HMGB2 (High mobility group protein B2), Equus caballus [A0A9L0S2C0]

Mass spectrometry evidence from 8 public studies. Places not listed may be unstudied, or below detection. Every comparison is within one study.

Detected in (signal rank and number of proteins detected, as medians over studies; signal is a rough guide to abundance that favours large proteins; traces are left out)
superficial digital flexor tendon; no. 240 of 4600 (1 study)
deep digital flexor tendon; no. 340 of 3900 (1 study)
common digital extensor tendon; no. 370 of 3800 (1 study)
articular cartilage; no. 360 of 3000 (1 study)
endometrium; no. 370 of 2000 (1 study)
right ventricle; no. 960 of 4600 (1 study)
right atrium; no. 900 of 3900 (2 studies, 850 to 950)
myofibroblasts; no. 950 of 3200 (1 study)
yolk sac fluid; no. 440 of 660 (1 study)
left ventricle; no. 1100 of 3600 (2 studies, 980 to 1200)
left atrium; no. 1100 of 3100 (3 studies, 900 to 1100)

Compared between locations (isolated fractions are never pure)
Equus caballus | superficial digital flexor tendon vs common digital extensor tendon | 1.6x higher (n=19)